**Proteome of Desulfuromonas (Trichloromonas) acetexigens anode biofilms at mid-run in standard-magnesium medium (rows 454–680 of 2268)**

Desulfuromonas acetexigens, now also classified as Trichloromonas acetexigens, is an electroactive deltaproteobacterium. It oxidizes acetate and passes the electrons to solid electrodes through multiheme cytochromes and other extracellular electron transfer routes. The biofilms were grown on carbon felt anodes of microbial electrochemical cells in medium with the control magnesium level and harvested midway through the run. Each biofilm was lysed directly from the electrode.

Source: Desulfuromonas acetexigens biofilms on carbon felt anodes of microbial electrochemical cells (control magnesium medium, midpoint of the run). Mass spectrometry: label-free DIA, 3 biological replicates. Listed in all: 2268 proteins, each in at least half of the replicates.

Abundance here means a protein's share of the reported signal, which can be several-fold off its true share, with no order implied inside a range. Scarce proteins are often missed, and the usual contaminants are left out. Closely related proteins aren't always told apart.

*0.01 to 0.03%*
* Adenosylhomocysteinase (ahcY) [A0A550JLI6]
* Alanine racemase (alr) [A0A550J9J8]
* Adenine phosphoribosyltransferase (apt) [A0A550JLQ8]
* N-acetyl-gamma-glutamyl-phosphate reductase (argC) [A0A550JKL1]
* Arginine biosynthesis bifunctional protein ArgJ (argJ) [A0A550J8W1]
* Asparagine--tRNA ligase (asnS) [A0A550JAF1]
* Carbamoyl-phosphate synthase small chain (carA) [A0A550JL01]
* Protein-glutamate methylesterase/protein-glutamine glutaminase (cheB) [A0A550JIQ0]
* Cytidylate kinase (cmk) [A0A550JKI8]
* Coenzyme A biosynthesis bifunctional protein CoaBC (coaBC) [A0A550JD35]
* Translational regulator CsrA (csrA) [A0A550JGM2]
* Cysteine--tRNA ligase (cysS) [A0A550JBA4]
* 4-hydroxy-tetrahydrodipicolinate reductase (dapB) [A0A550J6H7]
* Diaminopimelate epimerase (dapF) [A0A550JF23]
* D-alanine--D-alanine ligase (ddl) [A0A550J738]
* Peptide deformylase (def) [A0A550JIY0]
* 1-deoxy-D-xylulose-5-phosphate synthase (dxs) [A0A550J8L0]
* Elongation factor P (efp) [A0A550JAJ8]
* GTPase Era (era) [A0A550JKS0]
* Insulinase family protein (FL622_00070) [A0A550JK97]
* Heavy metal translocating P-type ATPase (FL622_00130) [A0A550JK79]
* Phosphoesterase (FL622_00140) [A0A550JK92]
* OmpA family protein (FL622_00170) [A0A550JKA8]
* nitrite reductase (cytochrome (FL622_00235) [A0A550JKC4]
* Hsp70 family protein (FL622_00330) [A0A550JKC0]
* DUF2760 domain-containing protein (FL622_00340) [A0A550JKD0]
* DUF4340 domain-containing protein (FL622_00345) [A0A550JKG1]
* Thiol:disulfide interchange protein (FL622_00360) [A0A550JKC3]
* CBS domain-containing protein (FL622_00465) [A0A550JKD6]
* Potassium/proton antiporter (FL622_00560) [A0A550JKG7]
* Universal stress protein (FL622_00565) [A0A550JKG9]
* UDP-glucose 6-dehydrogenase (FL622_00795) [A0A550JKQ8]
* Membrane integrity-associated transporter subunit PqiC (FL622_00890) [A0A550JKM9]
* Flavodoxin family protein (FL622_00910) [A0A550JKQ0]
* HlyD family efflux transporter periplasmic adaptor subunit (FL622_00925) [A0A550JKN2]
* TetR/AcrR family transcriptional regulator (FL622_00945) [A0A550JKS4]
* Alpha/beta fold hydrolase (FL622_00975) [A0A550JKP1]
* AAA family ATPase (FL622_01085) [A0A550JKR1]
* histidine kinase (FL622_01160) [A0A550JKW9]
* Purine-binding chemotaxis protein CheW (FL622_01175) [A0A550JKU6]
* LptE family protein (FL622_01215) [A0A550JKX7]
* AsmA family protein (FL622_01370) [A0A550JKV9]
* Phenylacetate-coenzyme A ligase (FL622_01530) [A0A550JL04]
* Indolepyruvate oxidoreductase subunit beta (FL622_01535) [A0A550JKZ5]
* Cytochrome c3 family protein (FL622_01790) [A0A550JL58]
* Fatty acid--CoA ligase (FL622_02405) [A0A550JLG4]
* TolC family protein (FL622_02710) [A0A550JLL4]
* PilN domain-containing protein (FL622_02780) [A0A550JLM9]
* M48 family metalloprotease (FL622_02820) [A0A550JLP5]
* Peptidoglycan-binding protein (FL622_02895) [A0A550JIM9]
* Sigma-54-dependent Fis family transcriptional regulator (FL622_02950) [A0A550JIL3]
* Response regulator (FL622_02980) [A0A550JIN5]
* Chemotaxis protein methyltransferase (FL622_03010) [A0A550JIM2]
* histidine kinase (FL622_03020) [A0A550JIN7]
* Molybdopterin-dependent oxidoreductase (FL622_03415) [A0A550JIW3]
* Ferritin (FL622_03440) [A0A550JIX5]
* PilT/PilU family type 4a pilus ATPase (FL622_03660) [A0A550JJ06]
* Carboxypeptidase regulatory-like domain-containing protein (FL622_03700) [A0A550JJ05]
* GatB/YqeY domain-containing protein (FL622_03800) [A0A550JJ41]
* Aminotransferase class I/II-fold pyridoxal phosphate-dependent enzyme (FL622_03930) [A0A550JJ58]
* Class I SAM-dependent methyltransferase (FL622_04035) [A0A550JJ59]
* endopeptidase La (FL622_04365) [A0A550JJF4]
* Thiamine biosynthesis protein ThiF (FL622_04385) [A0A550JJL4]
* Polysaccharide pyruvyl transferase family protein (FL622_04535) [A0A550JJG1]
* mannose-1-phosphate guanylyltransferase (FL622_04670) [A0A550JJN2]
* Tyrosine-type recombinase/integrase (FL622_05090) [A0A550JH89]
* Type I polyketide synthase (FL622_05205) [A0A550JHA5]
* O-acetylhomoserine aminocarboxypropyltransferase/cysteine synthase (FL622_05290) [A0A550JHC5]
* Lysophospholipid acyltransferase family protein (FL622_05300) [A0A550JHE5]
* Bifunctional (P)ppGpp synthetase/guanosine-3',5'-bis(Diphosphate) 3'-pyrophosphohydrolase (FL622_05480) [A0A550JHW3]
* Twin-arginine translocation signal domain-containing protein (FL622_05545) [A0A550JHF9]
* Flavin reductase family protein (FL622_05710) [A0A550JHJ8]
* Lipopolysaccharide biosynthesis protein (FL622_05945) [A0A550JHN3]
* Nucleotide sugar dehydrogenase (FL622_06000) [A0A550JHP3]
* Deoxyhypusine synthase (FL622_06025) [A0A550JHR8]
* Protein kinase domain-containing protein (FL622_06060) [A0A550JHQ6]
* Gfo/Idh/MocA family oxidoreductase (FL622_06130) [A0A550JHX4]
* Lipoprotein-releasing ABC transporter permease subunit (FL622_06165) [A0A550JHS9]
* PhoH family protein (FL622_06205) [A0A550JHV1]
* MotA/TolQ/ExbB proton channel family protein (FL622_06235) [A0A550JHT8]
* DUF560 domain-containing protein (FL622_06425) [A0A550JG78]
* Redoxin domain-containing protein (FL622_06545) [A0A550JG94]
* Ribonuclease D (FL622_06620) [A0A550JGB0]
* Uncharacterized protein (FL622_06695) [A0A550JGC2]
* ABC transporter substrate-binding protein (FL622_06765) [A0A550JGE7]
* YncE family protein (FL622_06980) [A0A550JGH5]
* Zinc ribbon-containing protein (FL622_07005) [A0A550JGH9]
* EAL domain-containing protein (FL622_07085) [A0A550JGJ8]
* Flagellar hook-associated protein 2 (FL622_07325) [A0A550JGR2]
* histidine kinase (FL622_07365) [A0A550JGQ0]
* GerMN domain-containing protein (FL622_07565) [A0A550JGT2]
* Methionine synthase (FL622_07570) [A0A550JGS7]
* Sigma-54-dependent Fis family transcriptional regulator (FL622_07590) [A0A550JGV8]
* NAD(P)/FAD-dependent oxidoreductase (FL622_07625) [A0A550JGX4]
* Nucleotidyltransferase (FL622_08065) [A0A550JEX6]
* Methyl-accepting chemotaxis protein (FL622_08140) [A0A550JEZ4]
* Recombination-associated protein RdgC (FL622_08420) [A0A550JF15]
* Cytochrome C (FL622_08445) [A0A550JFM5]
* Response regulator transcription factor (FL622_08455) [A0A550JF55]
* DUF748 domain-containing protein (FL622_08490) [A0A550JF53]
* DUF4410 domain-containing protein (FL622_08515) [A0A550JF43]
* Radical SAM protein (FL622_08580) [A0A550JF75]
* Alpha-1,4 glucan phosphorylase (FL622_08650) [A0A550JF74]
* M20 family peptidase (FL622_08665) [A0A550JF81]
* PEGA domain-containing protein (FL622_08750) [A0A550JF80]
* GTPase domain-containing protein (FL622_09015) [A0A550JFE1]
* Methyl-accepting transducer domain-containing protein (FL622_09160) [A0A550JFF9]
* DUF3597 domain-containing protein (FL622_09340) [A0A550JFK1]
* DUF2959 domain-containing protein (FL622_09480) [A0A550JDM5]
* PilT/PilU family type 4a pilus ATPase (FL622_09485) [A0A550JD45]
* PDZ domain-containing protein (FL622_09585) [A0A550JD56]
* Tetratricopeptide repeat protein (FL622_09770) [A0A550JDA1]
* Pyridine nucleotide-disulfide oxidoreductase (FL622_09780) [A0A550JDB3]
* Alkyl hydroperoxide reductase C (FL622_09890) [A0A550JDC8]
* Alpha/beta fold hydrolase (FL622_09910) [A0A550JDD3]
* DUF444 family protein (FL622_09975) [A0A550JDE3]
* Carboxypeptidase regulatory-like domain-containing protein (FL622_10265) [A0A550JDM1]
* RNA-binding transcriptional accessory protein (FL622_10330) [A0A550JDJ0]
* Universal stress protein (FL622_10365) [A0A550JB69]
* DUF5666 domain-containing protein (FL622_10395) [A0A550JBE2]
* HAMP domain-containing protein (FL622_10445) [A0A550JBQ1]
* TonB C-terminal domain-containing protein (FL622_10520) [A0A550JBK3]
* Penicillin-binding protein 1A (FL622_10575) [A0A550JBL6]
* Penicillin-binding protein activator LpoB (FL622_10610) [A0A550JBA2]
* Penicillin-binding protein activator LpoB (FL622_10615) [A0A550JBK5]
* Lipoprotein (FL622_10680) [A0A550JBF9]
* UbiD family decarboxylase (FL622_10695) [A0A550JBK9]
* Iron-containing alcohol dehydrogenase (FL622_10750) [A0A550JBP3]
* Ferritin (FL622_10965) [A0A550JBK2]
* Arsenic resistance protein (FL622_11240) [A0A550JC27]
* Peptidoglycan DD-metalloendopeptidase family protein (FL622_11285) [A0A550JBY1]
* Cation acetate symporter (FL622_11350) [A0A550JAI7]
* AAA family ATPase (FL622_11425) [A0A550JAF6]
* AAA family ATPase (FL622_11490) [A0A550JAX7]
* Radical SAM protein (FL622_11640) [A0A550JAQ1]
* Nitronate monooxygenase (FL622_11645) [A0A550JAL5]
* Desulfoferrodoxin (FL622_11680) [A0A550JAN2]
* DUF5666 domain-containing protein (FL622_11835) [A0A550JB07]
* TIGR00282 family metallophosphoesterase (FL622_12055) [A0A550JAR9]
* DEAD/DEAH box helicase (FL622_12140) [A0A550J8Y0]
* ATP-binding cassette domain-containing protein (FL622_12155) [A0A550J8T8]
* DUF190 domain-containing protein (FL622_12160) [A0A550J8U8]
* ATP-binding protein (FL622_12355) [A0A550J8X7]
* LemA family protein (FL622_12525) [A0A550J914]
* TPM domain-containing protein (FL622_12530) [A0A550J956]
* Lysozyme inhibitor (FL622_12550) [A0A550J9B9]
* GntR family transcriptional regulator (FL622_12605) [A0A550J9C5]
* 6-bladed beta-propeller (FL622_12805) [A0A550J9J0]
* DUF3185 family protein (FL622_12915) [A0A550J9K9]
* ParA family protein (FL622_13035) [A0A550J899]
* Pilus assembly protein PilM (FL622_13095) [A0A550J8A6]
* DUF853 family protein (FL622_13510) [A0A550J825]
* Sigma-54-dependent Fis family transcriptional regulator (FL622_13550) [A0A550J7U2]
* Aldehyde ferredoxin oxidoreductase family protein (FL622_13675) [A0A550J7W0]
* Rne/Rng family ribonuclease (FL622_13835) [A0A550J7Y6]
* SdpI family protein (FL622_13925) [A0A550J8F0]
* DUF2235 domain-containing protein (FL622_13960) [A0A550J781]
* Ketoacyl-ACP synthase III (FL622_14245) [A0A550J7F7]
* Uncharacterized protein (FL622_14670) [A0A550J6S4]
* Response regulator (FL622_14890) [A0A550J6W4]
* Acryloyl-CoA reductase (FL622_15135) [A0A550J6R0]
* CinA-like protein (FL622_15175) [A0A550J6H6]
* Aldehyde:ferredoxin oxidoreductase (FL622_15360) [A0A550J5Z2]
* BcpO-related WXXGXW repeat protein (FL622_15400) [A0A550J668]
* Fumarylacetoacetate hydrolase family protein (FL622_15495) [A0A550J638]
* ATP-binding cassette domain-containing protein (FL622_15785) [A0A550J5T2]
* 1-acyl-sn-glycerol-3-phosphate acyltransferase (FL622_15820) [A0A550J5R6]
* DNA translocase FtsK (FL622_15835) [A0A550J5U4]
* Type II secretion system protein E (FL622_15840) [A0A550J615]
* TPM domain-containing protein (FL622_15905) [A0A550J627]
* SDR family oxidoreductase (FL622_15910) [A0A550J673]
* Polymer-forming cytoskeletal protein (FL622_15975) [A0A550J5G1]
* ParB/RepB/Spo0J family partition protein (FL622_15980) [A0A550J5H6]
* Uncharacterized protein (FL622_16075) [A0A550J5H9]
* Helix-turn-helix domain-containing protein (FL622_16270) [A0A550J588]
* DUF3014 domain-containing protein (FL622_16345) [A0A550J5B0]
* DUF3696 domain-containing protein (FL622_16485) [A0A550J502]
* CBS domain-containing protein (FL622_16555) [A0A550J548]
* Efflux RND transporter periplasmic adaptor subunit (FL622_16705) [A0A550J415]
* Probable transaldolase (fsa) [A0A550JBI8]
* Cell division ATP-binding protein FtsE (ftsE) [A0A550J8R5]
* UDP-glucose 4-epimerase (galE) [A0A550JKL0]
* Aspartyl/glutamyl-tRNA(Asn/Gln) amidotransferase subunit B (gatB) [A0A550JIU2]
* Glutamine--tRNA ligase (glnS) [A0A550JBA1]
* Glutamate synthase large subunit (gltB) [A0A550JBB9]
* Glutamate--tRNA ligase (gltX) [A0A550JKV8]
* Co-chaperonin GroES (groES) [A0A550JF82]
* Type II secretion system protein E (gspE) [A0A550JGW0]
* Uroporphyrinogen decarboxylase (hemE) [A0A550JAM0]
* ATP-dependent zinc metalloprotease FtsH (hflB) [A0A550J6I8]
* 1-(5-phosphoribosyl)-5-[(5-phosphoribosylamino)methylideneamino] imidazole-4-carboxamide isomerase (hisA) [A0A550JJ34]
* Protease HtpX homolog (htpX) [A0A550JJL1]
* L-threonine dehydratase (ilvA) [A0A550JKF9]
* Leucine--tRNA ligase (leuS) [A0A550JKY2]
* Lipopolysaccharide export system permease protein LptF (lptF) [A0A550JLN2]
* Outer membrane lipid asymmetry maintenance protein MlaD (mlaD) [A0A550J919]
* tRNA uridine 5-carboxymethylaminomethyl modification enzyme MnmG (mnmG) [A0A550J5P9]
* Cyclic dehypoxanthine futalosine synthase (mqnC) [A0A550JBL2]
* UDP-N-acetylmuramoylalanine--D-glutamate ligase (murD) [A0A550J6T7]
* UDP-N-acetylmuramoyl-L-alanyl-D-glutamate--2,6-diaminopimelate ligase (murE) [A0A550J6X4]
* Quinolinate synthase (nadA) [A0A550JFK3]
* Glutamine-dependent NAD(+) synthetase (nadE) [A0A550J6U3]
* NAD kinase (nadK) [A0A550J976]
* Poly(A) polymerase I (pcnB) [A0A550JGC3]
* Phosphate acyltransferase (plsX) [A0A550JHX1]
* UDP-N-acetylglucosamine 4,6-dehydratase (Inverting) (pseB) [A0A550JGL7]
* Adenylosuccinate lyase (purB) [A0A550JKF4]
* Amidophosphoribosyltransferase (purF) [A0A550JL80]
* Bifunctional protein PyrR (pyrR) [A0A550JKX0]
* 7-cyano-7-deazaguanine synthase (queC) [A0A550JB88]
* dTDP-4-dehydrorhamnose 3,5-epimerase (rfbC) [A0A550JHQ8]
* Ribosomal protein S12 methylthiotransferase RimO (rimO) [A0A550JEY2]
* Ribosome maturation factor RimP (rimP) [A0A550JLJ3]
* 50S ribosomal protein L3 (rplC) [A0A550J7G8]
* 50S ribosomal protein L11 (rplK) [A0A550J7H1]
* 50S ribosomal protein L17 (rplQ) [A0A550J7F9]
* 50S ribosomal protein L18 (rplR) [A0A550J7F1]
* RNA polymerase sigma-54 factor (rpoN) [A0A550JLL1]
* 30S ribosomal protein S20 (rpsT) [A0A550JKV7]
* Polyamine aminopropyltransferase (speE) [A0A550JGX6]
* Succinate--CoA ligase (sucD) [A0A550JBI4]
* Anthranilate phosphoribosyltransferase (trpD) [A0A550JJB5]
* Tryptophan--tRNA ligase (trpS) [A0A550JAV0]
* Flavin prenyltransferase UbiX (ubiX) [A0A550JBS0]
* 3-methyl-2-oxobutanoate dehydrogenase subunit VorB (vorB) [A0A550JLD5]
* Ribosome-binding ATPase YchF (ychF) [A0A550JDG9]
* Ribosome assembly RNA-binding protein YhbY (yhbY) [A0A550JL47]